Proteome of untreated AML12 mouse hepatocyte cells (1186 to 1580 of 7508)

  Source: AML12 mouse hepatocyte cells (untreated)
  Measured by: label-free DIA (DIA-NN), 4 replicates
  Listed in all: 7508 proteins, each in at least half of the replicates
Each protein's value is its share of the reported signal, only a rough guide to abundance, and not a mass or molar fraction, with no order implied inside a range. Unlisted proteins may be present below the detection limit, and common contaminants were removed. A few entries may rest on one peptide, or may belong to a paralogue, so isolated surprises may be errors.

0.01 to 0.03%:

| Gene | Accession | Protein name |
| --- | --- | --- |
| Acacb/Acaca | E9Q4Z2 | Acetyl-CoA carboxylase 2 |
| Acad9 | Q8JZN5 | Complex I assembly factor ACAD9, mitochondrial |
| Acin1 | Q9JIX8 | Apoptotic chromatin condensation inducer in the nucleus |
| Aco1 | P28271 | Cytoplasmic aconitate hydratase |
| Acox1 | Q9R0H0 | Peroxisomal acyl-coenzyme A oxidase 1 |
| Actl6b/Actl6a | Q99MR0 | Actin-like protein 6B |
| Actr3b/Actr3 | Q641P0 | Actin-related protein 3B |
| Add2/Add1 | Q9QYB8 | Beta-adducin |
| Afdn | Q9QZQ1 | Afadin |
| Ahcyl2/Ahcyl1 | Q68FL4 | Putative adenosylhomocysteinase 3 |
| Ahsa2 | Q8N9S3 | Activator of 90 kDa heat shock protein ATPase homolog 2 |
| Aimp2 | Q8R010 | Aminoacyl tRNA synthase complex-interacting multifunctional protein 2 |
| Akr1b8 | P45377 | Aldose reductase-related protein 2 |
| Akr1e2 | Q9DCT1 | 1,5-anhydro-D-fructose reductase |
| Alcam | Q61490 | CD166 antigen |
| Aldh4a1 | Q8CHT0 | Delta-1-pyrroline-5-carboxylate dehydrogenase, mitochondrial |
| Ampd3 | O08739 | AMP deaminase 3 |
| Anp32e | P97822 | Acidic leucine-rich nuclear phosphoprotein 32 family member E |
| Ap1g1 | P22892 | AP-1 complex subunit gamma-1 |
| Ap1s1 | P61967 | AP-1 complex subunit sigma-1A |
| Apeh | Q8R146 | Acylamino-acid-releasing enzyme |
| Arglu1 | Q3UL36 | Arginine and glutamate-rich protein 1 |
| Arl2 | Q9D0J4 | ADP-ribosylation factor-like protein 2 |
| Arl3 | Q9WUL7 | ADP-ribosylation factor-like protein 3 |
| Arl8b | Q9CQW2 | ADP-ribosylation factor-like protein 8B |
| Asl | Q91YI0 | Argininosuccinate lyase |
| Atl3 | Q91YH5 | Atlastin-3 |
| Atp1a2/Atp1a1 | Q6PIE5 | Sodium/potassium-transporting ATPase subunit alpha-2 |
| Atp5if1 | O35143 | ATPase inhibitor, mitochondrial |
| Atp5mj | P56379 | ATP synthase F(0) complex subunit j, mitochondrial |
| Atp6v0d1 | P51863 | V-type proton ATPase subunit d 1 |
| Atp6v1c1 | Q9Z1G3 | V-type proton ATPase subunit C 1 |
| Atp6v1h | Q8BVE3 | V-type proton ATPase subunit H |
| Atxn2l | Q7TQH0 | Ataxin-2-like protein |
| Bag6 | Q9Z1R2 | Large proline-rich protein BAG6 |
| Baiap2l1 | Q9DBJ3 | BAR/IMD domain-containing adapter protein 2-like 1 |
| Bcl2l1 | Q64373 | Bcl-2-like protein 1 |
| Bles03 | Q8VD62 | UPF0696 protein C11orf68 homolog |
| Blmh | Q8R016 | Bleomycin hydrolase |
| Bola2 | Q8BGS2 | BolA-like protein 2 |
| Cab39/Cab39l | Q06138 | Calcium-binding protein 39 |
| Cab39l | Q9DB16 | Calcium-binding protein 39-like |
| Casp8 | O89110 | Caspase-8 |
| Cast | P51125 | Calpastatin |
| Cbr1 | P48758 | Carbonyl reductase [NADPH] 1 |
| Cbx5 | Q61686 | Chromobox protein homolog 5 |
| Cct6b | Q61390 | T-complex protein 1 subunit zeta-2 |
| Cd151 | O35566 | CD151 antigen |
| Cd9 | P40240 | CD9 antigen |
| Cdc5l | Q6A068 | Cell division cycle 5-like protein |
| Cdh17 | Q9R100 | Cadherin-17 |
| Cep131 | Q62036 | Centrosomal protein of 131 kDa |
| Chd5/Chd4 | A2A8L1 | Chromodomain-helicase-DNA-binding protein 5 |
| Chmp1a | Q921W0 | Charged multivesicular body protein 1a |
| Chmp2b | Q8BJF9 | Charged multivesicular body protein 2b |
| Chmp3 | Q9CQ10 | Charged multivesicular body protein 3 |
| Cisd1 | Q91WS0 | CDGSH iron-sulfur domain-containing protein 1 |
| Cldn2 | O88552 | Claudin-2 |
| Clic4 | Q9QYB1 | Chloride intracellular channel protein 4 |
| Cmc1 | Q9CPZ8 | COX assembly mitochondrial protein homolog |
| Cnn2/Cnn3 | Q08093 | Calponin-2 |
| Cnot1 | Q6ZQ08 | CCR4-NOT transcription complex subunit 1 |
| Commd2 | Q8BXC6 | COMM domain-containing protein 2 |
| Cops2 | P61202 | COP9 signalosome complex subunit 2 |
| Cops4 | O88544 | COP9 signalosome complex subunit 4 |
| Coro1c | Q9WUM4 | Coronin-1C |
| Cps1 | Q8C196 | Carbamoyl-phosphate synthase [ammonia], mitochondrial |
| Crkl | P47941 | Crk-like protein |
| Csnk1a1 | Q8BK63 | Casein kinase I isoform alpha |
| Csrp1 | P97315 | Cysteine and glycine-rich protein 1 |
| Cth | Q8VCN5 | Cystathionine gamma-lyase |
| Ctnnbl1 | Q9CWL8 | Beta-catenin-like protein 1 |
| Cul2 | Q9D4H8 | Cullin-2 |
| Cul4b | A2A432 | Cullin-4B |
| Cyb5b | Q9CQX2 | Cytochrome b5 type B |
| Cycs | P62897 | Cytochrome c, somatic |
| Cyfip2/Cyfip1 | Q5SQX6 | Cytoplasmic FMR1-interacting protein 2 |
| Cyria/Cyrib | Q8BHZ0 | CYFIP-related Rac1 interactor A |
| Dap | Q91XC8 | Death-associated protein 1 |
| Dcps | Q9DAR7 | m7GpppX diphosphatase |
| Dctn1 | O08788 | Dynactin subunit 1 |
| Dctn3 | Q9Z0Y1 | Dynactin subunit 3 |
| Ddah2/Ddah1 | Q99LD8 | Putative hydrolase DDAH2 |
| Ddx18 | Q8K363 | ATP-dependent RNA helicase DDX18 |
| Ddx19a | Q61655 | ATP-dependent RNA helicase DDX19A |
| Ddx42 | Q810A7 | ATP-dependent RNA helicase DDX42 |
| Ddx46 | Q569Z5 | Probable ATP-dependent RNA helicase DDX46 |
| Denr | Q9CQJ6 | Density-regulated protein |
| Des | P31001 | Desmin |
| Dhrs1 | Q99L04 | Dehydrogenase/reductase SDR family member 1 |
| Dhrs7b | Q99J47 | Dehydrogenase/reductase SDR family member 7B |
| Dnajb11 | Q99KV1 | DnaJ homolog subfamily B member 11 |
| Dnajc3 | Q91YW3 | DnaJ homolog subfamily C member 3 |
| Dnmt1 | P13864 | DNA (cytosine-5)-methyltransferase 1 |
| Dnttip2 | Q8R2M2 | Deoxynucleotidyltransferase terminal-interacting protein 2 |
| Dr1 | Q91WV0 | Protein Dr1 |
| Dut | Q9CQ43 | Deoxyuridine 5'-triphosphate nucleotidohydrolase |
| Dynlrb1 | P62627 | Dynein light chain roadblock-type 1 |
| Edf1 | Q9JMG1 | Endothelial differentiation-related factor 1 |
| Efl1 | Q8C0D5 | Elongation factor-like GTPase 1 |
| Egfr | Q01279 | Epidermal growth factor receptor |
| Ehd2/Ehd1 | Q8BH64 | EH domain-containing protein 2 |
| Eif2a | Q8BJW6 | Eukaryotic translation initiation factor 2A |
| Eif2s2 | Q99L45 | Eukaryotic translation initiation factor 2 subunit 2 |
| Eloc | P83940 | Elongin-C |
| Elp3 | Q9CZX0 | Elongator complex protein 3 |
| Emilin1 | Q99K41 | EMILIN-1 |
| Eml2 | Q7TNG5 | Echinoderm microtubule-associated protein-like 2 |
| Enoph1 | Q8BGB7 | Enolase-phosphatase E1 |
| Eny2 | Q9JIX0 | Transcription and mRNA export factor ENY2 |
| Epb41l2 | O70318 | Band 4.1-like protein 2 |
| Ermp1 | Q3UVK0 | Endoplasmic reticulum metallopeptidase 1 |
| Ethe1 | Q9DCM0 | Persulfide dioxygenase ETHE1, mitochondrial |
| Fads3 | Q9JJE7 | Fatty acid desaturase 3 |
| Faf2 | Q3TDN2 | FAS-associated factor 2 |
| Fhl3 | Q9R059 | Four and a half LIM domains protein 3 |
| Fis1 | Q9CQ92 | Mitochondrial fission 1 protein |
| Fkbp3 | Q62446 | Peptidyl-prolyl cis-trans isomerase FKBP3 |
| Flii | Q9JJ28 | Protein flightless-1 homolog |
| Fxr1 | Q61584 | RNA-binding protein FXR1 |
| G3bp2/G3bp1 | P97379 | Ras GTPase-activating protein-binding protein 2 |
| Ghitm | Q91VC9 | Growth hormone-inducible transmembrane protein |
| Glg1 | Q61543 | Golgi apparatus protein 1 |
| Glrx | Q9QUH0 | Glutaredoxin-1 |
| Gls | D3Z7P3 | Glutaminase kidney isoform, mitochondrial |
| Gmppb | Q8BTZ7 | Mannose-1-phosphate guanylyltransferase catalytic subunit beta |
| Gnaz/Gna11/Gnaq/… | O70443 | Guanine nucleotide-binding protein G(z) subunit alpha |
| Gng12 | Q9DAS9 | Guanine nucleotide-binding protein G(I)/G(S)/G(O) subunit gamma-12 |
| Golm1 | Q91XA2 | Golgi membrane protein 1 |
| Gps1 | Q99LD4 | COP9 signalosome complex subunit 1 |
| Gpx4 | O70325 | Phospholipid hydroperoxide glutathione peroxidase GPX4 |
| Grhpr | Q91Z53 | Glyoxylate reductase/hydroxypyruvate reductase |
| Gtf2f2 | Q8R0A0 | General transcription factor IIF subunit 2 |
| Hk2/Hk1/Hk3 | O08528 | Hexokinase-2 |
| Hmgn2 | P09602 | Non-histone chromosomal protein HMG-17 |
| Hnrnph2 | P70333 | Heterogeneous nuclear ribonucleoprotein H2 |
| Hnrnpll | Q921F4 | Heterogeneous nuclear ribonucleoprotein L-like |
| Hpcal1 | P62748 | Hippocalcin-like protein 1 |
| Hsd17b11 | Q9EQ06 | Estradiol 17-beta-dehydrogenase 11 |
| Hsd17b13/Hsd17b11 | Q8VCR2 | 17-beta-hydroxysteroid dehydrogenase 13 |
| Hspbp1 | Q99P31 | Hsp70-binding protein 1 |
| Idh3g | P70404 | Isocitrate dehydrogenase [NAD] subunit gamma 1, mitochondrial |
| Igf2bp1 | O88477 | Insulin-like growth factor 2 mRNA-binding protein 1 |
| Igfbp7 | Q61581 | Insulin-like growth factor-binding protein 7 |
| Ilf2 | Q9CXY6 | Interleukin enhancer-binding factor 2 |
| Ilf3 | Q9Z1X4 | Interleukin enhancer-binding factor 3 |
| Ipo4 | Q8VI75 | Importin-4 |
| Ist1 | Q9CX00 | IST1 homolog |
| Itpa | Q9D892 | Inosine triphosphate pyrophosphatase |
| Ivd | Q9JHI5 | Isovaleryl-CoA dehydrogenase, mitochondrial |
| Jpt2 | Q6PGH2 | Jupiter microtubule associated homolog 2 |
| Kpna3 | O35344 | Importin subunit alpha-4 |
| Lamtor4 | Q8CF66 | Ragulator complex protein LAMTOR4 |
| Larp1 | Q6ZQ58 | La-related protein 1 |
| Larp4 | Q8BWW4 | La-related protein 4 |
| Ldlr | P35951 | Low-density lipoprotein receptor |
| Lig1 | P37913 | DNA ligase 1 |
| Lin7c | O88952 | Protein lin-7 homolog C |
| Lpcat3 | Q91V01 | Lysophospholipid acyltransferase 5 |
| Lpp | Q8BFW7 | Lipoma-preferred partner homolog |
| Lsm12 | Q9D0R8 | Protein LSM12 |
| Lsm2 | O35900 | U6 snRNA-associated Sm-like protein LSm2 |
| Lsm6 | P62313 | U6 snRNA-associated Sm-like protein LSm6 |
| Luc7l | Q9CYI4 | Putative RNA-binding protein Luc7-like 1 |
| Luc7l3 | Q5SUF2 | Luc7-like protein 3 |
| Magt1 | Q9CQY5 | Dolichyl-diphosphooligosaccharide--protein glycosyltransferase subunit MAGT1 |
| Manf | Q9CXI5 | Mesencephalic astrocyte-derived neurotrophic factor |
| Maob | Q8BW75 | Amine oxidase [flavin-containing] B |
| Map1lc3a/Map1lc3b | Q91VR7 | Microtubule-associated protein 1 light chain 3 alpha |
| Map2k1/Map2k2 | P31938 | Dual specificity mitogen-activated protein kinase kinase 1 |
| Mcu | Q3UMR5 | Calcium uniporter protein, mitochondrial |
| Memo1 | Q91VH6 | Protein MEMO1 |
| Mlec | Q6ZQI3 | Malectin |
| Mmut | P16332 | Methylmalonyl-CoA mutase, mitochondrial |
| Mob1b/Mob1a | Q8BPB0 | MOB kinase activator 1B |
| Mogs | Q80UM7 | Mannosyl-oligosaccharide glucosidase |
| Mpdu1 | Q9R0Q9 | Mannose-P-dolichol utilization defect 1 protein |
| Msmo1 | Q9CRA4 | Methylsterol monooxygenase 1 |
| Mtrex | Q9CZU3 | Exosome RNA helicase MTR4 |
| Myo1a/Myo1b | O88329 | Unconventional myosin-Ia |
| Naa11/Naa10 | Q3UX61 | N-alpha-acetyltransferase 11 |
| Naa15/Naa16 | Q80UM3 | N-alpha-acetyltransferase 15, NatA auxiliary subunit |
| Naa50 | Q6PGB6 | N-alpha-acetyltransferase 50 |
| Nat10 | Q8K224 | RNA cytidine acetyltransferase |
| Ncstn | P57716 | Nicastrin |
| Ndrg1 | Q62433 | Protein NDRG1 |
| Ndufa2 | Q9CQ75 | NADH dehydrogenase [ubiquinone] 1 alpha subcomplex subunit 2 |
| Ndufa8 | Q9DCJ5 | NADH dehydrogenase [ubiquinone] 1 alpha subcomplex subunit 8 |
| Ndufs7 | Q9DC70 | NADH dehydrogenase [ubiquinone] iron-sulfur protein 7, mitochondrial |
| Ndufv1 | Q91YT0 | NADH dehydrogenase [ubiquinone] flavoprotein 1, mitochondrial |
| Nmral1 | Q8K2T1 | NmrA-like family domain-containing protein 1 |
| Nomo1 | Q6GQT9 | BOS complex subunit NOMO1 |
| Nop10 | Q9CQS2 | H/ACA ribonucleoprotein complex subunit 3 |
| Npc2 | Q9Z0J0 | NPC intracellular cholesterol transporter 2 |
| Nqo2 | Q9JI75 | Ribosyldihydronicotinamide dehydrogenase [quinone] |
| Nucb1 | Q02819 | Nucleobindin-1 |
| Nudcd3 | Q8R1N4 | NudC domain-containing protein 3 |
| Nup155 | Q99P88 | Nuclear pore complex protein Nup155 |
| Nutf2 | P61971 | Nuclear transport factor 2 |
| Oga | Q9EQQ9 | Protein O-GlcNAcase |
| Pak1/Pak3/Pak2 | O88643 | Serine/threonine-protein kinase PAK 1 |
| Pak2 | Q8CIN4 | Serine/threonine-protein kinase PAK 2 |
| Parp1 | P11103 | Poly [ADP-ribose] polymerase 1 |
| Pck1 | Q9Z2V4 | Phosphoenolpyruvate carboxykinase, cytosolic [GTP] |
| Pdcd11 | Q6NS46 | Protein RRP5 homolog |
| Pdcd6 | P12815 | Programmed cell death protein 6 |
| Pdgfd | Q925I7 | Platelet-derived growth factor D |
| Pdhx | Q8BKZ9 | Pyruvate dehydrogenase protein X component, mitochondrial |
| Pdlim7 | Q3TJD7 | PDZ and LIM domain protein 7 |
| Pea15 | Q62048 | Astrocytic phosphoprotein PEA-15 |
| Peg3 | Q3URU2 | Paternally-expressed gene 3 protein |
| Pes1 | Q9EQ61 | Pescadillo homolog |
| Pfdn5 | Q9WU28 | Prefoldin subunit 5 |
| Pfdn6 | Q03958 | Prefoldin subunit 6 |
| Pfkm | P47857 | ATP-dependent 6-phosphofructokinase, muscle type |
| Pgam5 | Q8BX10 | Serine/threonine-protein phosphatase PGAM5, mitochondrial |
| Pgm1 | Q9D0F9 | Phosphoglucomutase-1 |
| Pgm2 | Q7TSV4 | Phosphopentomutase |
| Pias4 | Q9JM05 | E3 SUMO-protein ligase PIAS4 |
| Picalm | Q7M6Y3 | Phosphatidylinositol-binding clathrin assembly protein |
| Plxnb2 | B2RXS4 | Plexin-B2 |
| Pmm2 | Q9Z2M7 | Phosphomannomutase 2 |
| Pnn | O35691 | Pinin |
| Polr1c | P52432 | DNA-directed RNA polymerases I and III subunit RPAC1 |
| Ppat | Q8CIH9 | Amidophosphoribosyltransferase |
| Ppil1 | Q9D0W5 | Peptidyl-prolyl cis-trans isomerase-like 1 |
| Ppp1r12a | Q9DBR7 | Protein phosphatase 1 regulatory subunit 12A |
| Ppp2r2a | Q6P1F6 | Serine/threonine-protein phosphatase 2A 55 kDa regulatory subunit B alpha isoform |
| Ppp4c | P97470 | Serine/threonine-protein phosphatase 4 catalytic subunit |
| Preb | Q9WUQ2 | Guanine nucleotide-exchange factor SEC12 |
| Prkag1/Prkag2 | O54950 | 5'-AMP-activated protein kinase subunit gamma-1 |
| Prune1 | Q8BIW1 | Exopolyphosphatase PRUNE1 |
| Psmf1 | Q8BHL8 | Proteasome inhibitor PI31 subunit |
| Ptrh2 | Q8R2Y8 | Peptidyl-tRNA hydrolase 2, mitochondrial |
| Pura | P42669 | Transcriptional activator protein Pur-alpha |
| Rab5a | Q9CQD1 | Ras-related protein Rab-5A |
| Rad23a/Rad23b | P54726 | UV excision repair protein RAD23 homolog A |
| Rbp2 | Q08652 | Retinol-binding protein 2 |
| Rbpms | Q9WVB0 | RNA-binding protein with multiple splicing |
| Rbx1 | P62878 | E3 ubiquitin-protein ligase RBX1 |
| Rcc1 | Q8VE37 | Regulator of chromosome condensation |
| Rnpep | Q8VCT3 | Aminopeptidase B |
| Rpa2 | Q62193 | Replication protein A 32 kDa subunit |
| Rpl39 | P62892 | Large ribosomal subunit protein eL39 |
| Rps29 | P62274 | Small ribosomal subunit protein uS14 |
| Rrm1 | P07742 | Ribonucleoside-diphosphate reductase large subunit |
| Sacm1l | Q9EP69 | Phosphatidylinositol-3-phosphatase SAC1 |
| Safb | D3YXK2 | Scaffold attachment factor B1 |
| Sap18 | O55128 | Histone deacetylase complex subunit SAP18 |
| Sarg | Q8BI29 | Specifically androgen-regulated gene protein |
| Scamp3 | O35609 | Secretory carrier-associated membrane protein 3 |
| Scp2 | P32020 | Sterol carrier protein 2 |
| Sec13 | Q9D1M0 | Protein SEC13 homolog |
| Sec22b | O08547 | Vesicle-trafficking protein SEC22b |
| Sec23b | Q9D662 | Protein transport protein Sec23B |
| Selenoi | Q80TA1 | Ethanolaminephosphotransferase 1 |
| Sf3a2 | Q62203 | Splicing factor 3A subunit 2 |
| Sfxn3 | Q91V61 | Sideroflexin-3 |
| Sgpl1 | Q8R0X7 | Sphingosine-1-phosphate lyase 1 |
| Sgta | Q8BJU0 | Small glutamine-rich tetratricopeptide repeat-containing protein alpha |
| Sh3glb1 | Q9JK48 | Endophilin-B1 |
| Shtn1 | Q8K2Q9 | Shootin-1 |
| Slc16a1 | P53986 | Monocarboxylate transporter 1 |
| Slc2a1 | P17809 | Solute carrier family 2, facilitated glucose transporter member 1 |
| Slco2a1 | Q9EPT5 | Solute carrier organic anion transporter family member 2A1 |
| Slk | O54988 | STE20-like serine/threonine-protein kinase |
| Smarcc1/Smarcc2 | P97496 | SWI/SNF complex subunit SMARCC1 |
| Smc1a | Q9CU62 | Structural maintenance of chromosomes protein 1A |
| Snrpb2 | Q9CQI7 | U2 small nuclear ribonucleoprotein B'' |
| Son | Q9QX47 | Protein SON |
| Spcs2 | Q9CYN2 | Signal peptidase complex subunit 2 |
| Spcs3 | Q6ZWQ7 | Signal peptidase complex subunit 3 |
| Sqor | Q9R112 | Sulfide:quinone oxidoreductase, mitochondrial |
| Srp68 | Q8BMA6 | Signal recognition particle subunit SRP68 |
| Srrm1 | Q52KI8 | Serine/arginine repetitive matrix protein 1 |
| Srrm2 | Q8BTI8 | Serine/arginine repetitive matrix protein 2 |
| Srsf9 | Q9D0B0 | Serine/arginine-rich splicing factor 9 |
| Stoml2 | Q99JB2 | Stomatin-like protein 2, mitochondrial |
| Stub1 | Q9WUD1 | E3 ubiquitin-protein ligase CHIP |
| Stx7 | O70439 | Syntaxin-7 |
| Sub1 | P11031 | Activated RNA polymerase II transcriptional coactivator p15 |
| Sucla2 | Q9Z2I9 | Succinate--CoA ligase [ADP-forming] subunit beta, mitochondrial |
| Suclg1 | Q9WUM5 | Succinate--CoA ligase [ADP/GDP-forming] subunit alpha, mitochondrial |
| Sult1c2 | Q9D939 | Sulfotransferase 1C2 |
| Sumo1 | P63166 | Small ubiquitin-related modifier 1 |
| Supt16h | Q920B9 | FACT complex subunit SPT16 |
| Supt5h | O55201 | Transcription elongation factor SPT5 |
| Syne1 | Q6ZWR6 | Nesprin-1 |
| Tfrc | Q62351 | Transferrin receptor protein 1 |
| Thoc2 | B1AZI6 | THO complex subunit 2 |
| Tm9sf4 | Q8BH24 | Transmembrane 9 superfamily member 4 |
| Tmed4 | Q8R1V4 | Transmembrane emp24 domain-containing protein 4 |
| Tmed5 | Q9CXE7 | Transmembrane emp24 domain-containing protein 5 |
| Tmem14c | Q9CQN6 | Transmembrane protein 14C |
| Tmem176a | Q9DCS1 | Transmembrane protein 176A |
| Tmod3 | Q9JHJ0 | Tropomodulin-3 |
| Tnks1bp1 | P58871 | 182 kDa tankyrase-1-binding protein |
| Tnpo3 | Q6P2B1 | Transportin-3 |
| Top2b | Q64511 | DNA topoisomerase 2-beta |
| Tpd52 | Q62393 | Tumor protein D52 |
| Tra2b | P62996 | Transformer-2 protein homolog beta |
| Trappc3 | O55013 | Trafficking protein particle complex subunit 3 |
| Tspo | P50637 | Translocator protein |
| Txndc17 | Q9CQM5 | Thioredoxin domain-containing protein 17 |
| Txndc5 | Q91W90 | Thioredoxin domain-containing protein 5 |
| Ubap2l | Q80X50 | Ubiquitin-associated protein 2-like |
| Ube2e1/Ube2e3/Ube2e2 | P52482 | Ubiquitin-conjugating enzyme E2 E1 |
| Ube2z | Q3UE37 | Ubiquitin-conjugating enzyme E2 Z |
| Uchl3 | Q9JKB1 | Ubiquitin carboxyl-terminal hydrolase isozyme L3 |
| Ufd1 | P70362 | Ubiquitin recognition factor in ER-associated degradation protein 1 |
| Uggt1 | Q6P5E4 | UDP-glucose:glycoprotein glucosyltransferase 1 |
| Umps | P13439 | Uridine 5'-monophosphate synthase |
| Usp45 | Q8K387 | Ubiquitin carboxyl-terminal hydrolase 45 |
| Vps25 | Q9CQ80 | Vacuolar protein-sorting-associated protein 25 |
| Vps26b | Q8C0E2 | Vacuolar protein sorting-associated protein 26B |
| Vta1 | Q9CR26 | Vacuolar protein sorting-associated protein VTA1 homolog |
| Wbp2 | P97765 | WW domain-binding protein 2 |
| Wdr81 | Q5ND34 | WD repeat-containing protein 81 |
| Xrcc5 | P27641 | X-ray repair cross-complementing protein 5 |
| Yars1 | Q91WQ3 | Tyrosine--tRNA ligase, cytoplasmic |
| Ykt6 | Q9CQW1 | Synaptobrevin homolog YKT6 |
| Ythdf1/Ythdf3/Ythdf2 | P59326 | YTH domain-containing family protein 1 |
| Znrd2 | P56873 | Protein ZNRD2 |

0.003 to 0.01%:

| Gene name | Protein id | Protein name |
| --- | --- | --- |
| Acsl3/Acsl4 | Q9CZW4 | Fatty acid CoA ligase Acsl3 |
| Add1 | Q9QYC0 | Alpha-adducin |
| Arfip1 | G5E8V9 | Arfaptin-1 |
| Atp6v0c | P63082 | V-type proton ATPase 16 kDa proteolipid subunit c |
| Carnmt1 | Q80UY1 | Carnosine N-methyltransferase |
| Cav1 | P49817 | Caveolin-1 |
| Ccar1 | Q8CH18 | Cell division cycle and apoptosis regulator protein 1 |
| Ccs | Q9WU84 | Copper chaperone for superoxide dismutase |
| Csnk2a2 | O54833 | Casein kinase II subunit alpha' |
| Cyth4 | Q80YW0 | Cytohesin-4 |
| Dera | Q91YP3 | Deoxyribose-phosphate aldolase |
| Derl1 | Q99J56 | Derlin-1 |
| Dhcr24 | Q8VCH6 | Delta(24)-sterol reductase |
| Dsg2 | O55111 | Desmoglein-2 |
| Eif2b4 | Q61749 | Translation initiation factor eIF2B subunit delta |
| Ephx2 | P34914 | Bifunctional epoxide hydrolase 2 |
| Fhl2 | O70433 | Four and a half LIM domains protein 2 |
| Fkbp8 | O35465 | Peptidyl-prolyl cis-trans isomerase FKBP8 |
| Get4 | Q9D1H7 | Golgi to ER traffic protein 4 homolog |
| Gfpt1 | P47856 | Glutamine--fructose-6-phosphate aminotransferase [isomerizing] 1 |
| Gspt2/Gspt1 | Q149F3 | Eukaryotic peptide chain release factor GTP-binding subunit ERF3B |
| Hcfc1 | Q61191 | Host cell factor 1 |
| Heatr3 | Q8BQM4 | HEAT repeat-containing protein 3 |
| Htatip2 | Q9Z2G9 | Protein HTATIP2 |
| Lamtor1 | Q9CQ22 | Ragulator complex protein LAMTOR1 |
| Letm1 | Q9Z2I0 | Mitochondrial proton/calcium exchanger protein |
| Mesd | Q9ERE7 | LRP chaperone MESD |
| Mta1/Mta3/Mta2 | Q8K4B0 | Metastasis-associated protein MTA1 |
| Mthfd2 | P18155 | Bifunctional methylenetetrahydrofolate dehydrogenase/cyclohydrolase, mitochondrial |
| Mtpn | P62774 | Myotrophin |
| Myo6 | Q64331 | Unconventional myosin-VI |
| Ncln | Q8VCM8 | BOS complex subunit NCLN |
| Ndufa10 | Q99LC3 | NADH dehydrogenase [ubiquinone] 1 alpha subcomplex subunit 10, mitochondrial |
| Ndufb11 | O09111 | NADH dehydrogenase [ubiquinone] 1 beta subcomplex subunit 11, mitochondrial |
| Ndufb5 | Q9CQH3 | NADH dehydrogenase [ubiquinone] 1 beta subcomplex subunit 5, mitochondrial |
| Nek7 | Q9ES74 | Serine/threonine-protein kinase Nek7 |
| Nfic/Nfix/Nfib/… | P70255 | Nuclear factor 1 C-type |
| Nnt | Q61941 | NAD(P) transhydrogenase, mitochondrial |
| Nudcd1 | Q6PIP5 | NudC domain-containing protein 1 |
| Nup98 | Q6PFD9 | Nuclear pore complex protein Nup98-Nup96 |
| Ogt | Q8CGY8 | UDP-N-acetylglucosamine--peptide N-acetylglucosaminyltransferase 110 kDa subunit |
| P10404 | P10404 | MLV-related proviral Env polyprotein |
| Parva | Q9EPC1 | Alpha-parvin |
| Pcnp | Q6P8I4 | PEST proteolytic signal-containing nuclear protein |
| Plgrkt | Q9D3P8 | Plasminogen receptor (KT) |
| Ppme1 | Q8BVQ5 | Protein phosphatase methylesterase 1 |
| Psmd9 | Q9CR00 | 26S proteasome non-ATPase regulatory subunit 9 |
| Ptpn1 | P35821 | Tyrosine-protein phosphatase non-receptor type 1 |
| Pum3 | Q8BKS9 | Pumilio homolog 3 |
| Rin1 | Q921Q7 | Ras and Rab interactor 1 |
| RO60 | O08848 | RNA-binding protein Ro60 |
| Rplp1 | P47955 | Large ribosomal subunit protein P1 |
| Sbds | P70122 | Ribosome maturation protein SBDS |
| Sec23ip | Q6NZC7 | SEC23-interacting protein |
| Septin8 | Q8CHH9 | Septin-8 |
| Sf3a1 | Q8K4Z5 | Splicing factor 3A subunit 1 |
| Sh3gl1 | Q62419 | Endophilin-A2 |
| Skic8 | Q9ERF3 | Superkiller complex protein 8 |
| Slmap | Q3URD3 | Sarcolemmal membrane-associated protein |
| Snrpc | Q62241 | U1 small nuclear ribonucleoprotein C |
| Snx3 | O70492 | Sorting nexin-3 |
| Sqle | P52019 | Squalene monooxygenase |
| Sqstm1 | Q64337 | Sequestosome-1 |
| Stxbp2 | Q64324 | Syntaxin-binding protein 2 |
| Thoc1 | Q8R3N6 | THO complex subunit 1 |
| Tmed2 | Q9R0Q3 | Transmembrane emp24 domain-containing protein 2 |
| Tmem63a | Q91YT8 | Mechanosensitive cation channel TMEM63A |
| U2surp | Q6NV83 | U2 snRNP-associated SURP motif-containing protein |
| Wdr43 | Q6ZQL4 | WD repeat-containing protein 43 |
| Xdh | Q00519 | Xanthine dehydrogenase/oxidase |
| Xrn2 | Q9DBR1 | 5'-3' exoribonuclease 2 |
| Zmpste24 | Q80W54 | CAAX prenyl protease 1 homolog |